Protein SREK1IP1 (Srek1ip1), Mus musculus [Q4V9W2]

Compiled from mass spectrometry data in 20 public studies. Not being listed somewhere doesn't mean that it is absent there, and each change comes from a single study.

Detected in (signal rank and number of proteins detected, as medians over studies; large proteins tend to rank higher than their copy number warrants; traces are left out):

• CD4+ T cells — rank 2900 of 6600 (2 studies, 1800 to 3900)
• colon epithelium (Mus musculus with Citrobacter rodentium) — rank 3300 of 6300 (1 study)
• microglia — rank 3500 of 7200 (2 studies, 2900 to 4200)
• Th2 cells — rank 3500 of 7100 (1 study)
• hematopoietic progenitor cells — rank 3600 of 6600 (1 study)
• mIMCD-3 cells — rank 3100 of 4700 (1 study)
• ML-1 cells — rank 3900 of 7000 (1 study)
• activated splenocytes — rank 3400 of 5000 (1 study)
• IMG microglial cells — rank 4200 of 7300 (1 study)
• spinal cord macrophages — rank 5000 of 8400 (1 study)
• T cells — rank 4900 of 7400 (1 study)
• BV-2 cells — rank 5700 of 8100 (1 study)

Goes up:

• wild-type Citrobacter rodentium infection vs uninfected [intestinal epithelial cells isolated from the colon of mice]: 1.8-fold (n=2)

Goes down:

• activated vs naive [primary B cells from mouse lymph nodes]: quantified only in Naive (n=3)
• TLR9 ligand added vs none, in wild-type B cells stimulated with anti-IgM and anti-CD40 [splenic CD23+ B cells from mice, purified and stimulated in vitro]: 1.7-fold (n=4)
• TLR9 ligand added vs none, in Rock1 knockout B cells stimulated with anti-IgM and anti-CD40 [splenic CD23+ B cells from mice, purified and stimulated in vitro]: 1.6-fold (n=4)
• anti-IgM (40 h) vs naive [B cells purified from lymph nodes of adult C57BL/6 mice]: 2.4-fold (n=3)
• anti-IgM + anti-CD40 (40 h) vs naive [B cells purified from lymph nodes of adult C57BL/6 mice]: 2.8-fold (n=3)
• Elp3 knockout vs control, both DMSO [mouse EPP2 pancreatic cancer cells with doxycycline-induced Cas9]: 2.4-fold (n=5)

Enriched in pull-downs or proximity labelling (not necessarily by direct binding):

• APEX2-CCNF biotinylation with biotin-phenol vs without biotin-phenol [streptavidin pull-downs from mouse N2a cells stably expressing myc-APEX2-CCNF]: quantified only in with biotin-phenol (n=3)

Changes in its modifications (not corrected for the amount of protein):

• S103 phosphorylation (Q4V9W2): 4OHT induction of cRAF-ErT2 (2 h) vs non-induced, both with DMSO [Erk1-knockout, Erk2-null mouse embryonic stem cells expressing analogue-sensitive Erk2 Q103A and inducible cRAF-ErT2]: 1.8-fold higher (n=3)
• S103 phosphorylation (Q4V9W2): 1-NM-PP1 vs DMSO pretreatment, both with 4OHT induction [Erk1-knockout, Erk2-null mouse embryonic stem cells expressing analogue-sensitive Erk2 Q103A and inducible cRAF-ErT2]: 2.4-fold lower (n=3)
• S94 phosphorylation (Q4V9W2): EPO vs untreated, wild-type JAK2 [mouse Ba/F3 pro-B cells expressing JAK2]: 2.5-fold lower (n=4)
• S94 phosphorylation (Q4V9W2): Ybx1 shRNA knockdown vs non-targeting shRNA [mouse Ba/F3 pro-B cells expressing JAK2 V617F]: 2.3-fold lower (n=4)
• S94 phosphorylation (Q4V9W2): HBSS starvation (1 h) vs fed DMEM, in ULK1-re-expressing cells [ULK1/ULK2 double knockout mouse embryonic fibroblasts]: 1.7-fold lower (n=5)
• S94 phosphorylation (Q4V9W2): 4OHT induction of cRAF-ErT2 (2 h) vs non-induced, both with DMSO [Erk1-knockout, Erk2-null mouse embryonic stem cells expressing analogue-sensitive Erk2 Q103A and inducible cRAF-ErT2]: 2.4-fold higher (n=3)
• S94 and/or S97 phosphorylation (Q4V9W2): 32 °C vs 37 °C, both in 350 mOsm/l medium [quiescent primary lung fibroblasts from mice, grown to confluence in culture]: 2.3-fold lower (n=2)
• S96 phosphorylation (Q4V9W2): JAK2 V617F vs wild-type JAK2, both untreated [mouse Ba/F3 pro-B cells expressing JAK2]: 1.6-fold higher (n=4)
• S96 phosphorylation (Q4V9W2): ruxolitinib and EPO vs EPO alone, wild-type JAK2 [mouse Ba/F3 pro-B cells expressing JAK2]: 1.6-fold lower (n=4)
• S96 phosphorylation (Q4V9W2): MEK inhibitor vs DMSO [mouse Ba/F3 pro-B cells expressing JAK2 V617F]: quantified only in DMSO (n=4)
• S96 phosphorylation (Q4V9W2): Ybx1 shRNA knockdown vs non-targeting shRNA [mouse Ba/F3 pro-B cells expressing JAK2 V617F]: 2.7-fold higher (n=4)
• S96 phosphorylation (Q4V9W2): HBSS starvation (1 h) vs fed DMEM, in ULK1-re-expressing cells [ULK1/ULK2 double knockout mouse embryonic fibroblasts]: 1.8-fold lower (n=5)
• S97 phosphorylation (Q4V9W2): 4OHT induction of cRAF-ErT2 (2 h) vs non-induced, both with DMSO [Erk1-knockout, Erk2-null mouse embryonic stem cells expressing analogue-sensitive Erk2 Q103A and inducible cRAF-ErT2]: 1.7-fold lower (n=3)